== Vibrio cholerae Ribosomal large subunit pseudouridine synthase B (rluB) ==

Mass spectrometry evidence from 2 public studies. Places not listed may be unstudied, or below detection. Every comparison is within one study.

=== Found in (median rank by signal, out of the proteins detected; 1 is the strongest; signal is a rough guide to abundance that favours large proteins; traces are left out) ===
• cultured cells [no. 430 of 2200 (1 study)]

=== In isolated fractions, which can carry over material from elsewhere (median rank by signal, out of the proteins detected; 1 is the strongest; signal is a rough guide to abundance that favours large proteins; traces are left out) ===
• cultured cells, membranes [no. 380 of 1700 (1 study)]

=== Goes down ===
• Vibrio cholerae cells | luxO knockout vs wild type | 1.3-fold (n=4)